## Thioredoxin peroxidase (PRX1), Candida albicans [Q5A5A0]

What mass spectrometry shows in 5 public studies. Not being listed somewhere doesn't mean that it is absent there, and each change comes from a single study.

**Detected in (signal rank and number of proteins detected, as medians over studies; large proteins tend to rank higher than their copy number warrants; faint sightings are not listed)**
cultured cells  no. 230 of 3600 (3 studies, 170 to 530)
bone marrow-derived macrophages (Mus musculus with Candida albicans)  no. 1300 of 9300 (1 study)

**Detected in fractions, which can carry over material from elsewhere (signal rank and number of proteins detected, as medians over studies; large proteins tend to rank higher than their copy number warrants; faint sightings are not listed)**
cultured cells, mitochondria  no. 180 of 2000 (1 study)

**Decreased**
Spider medium vs YNB minimal medium [Candida albicans SC5314 cells]: 1.5× (n=4)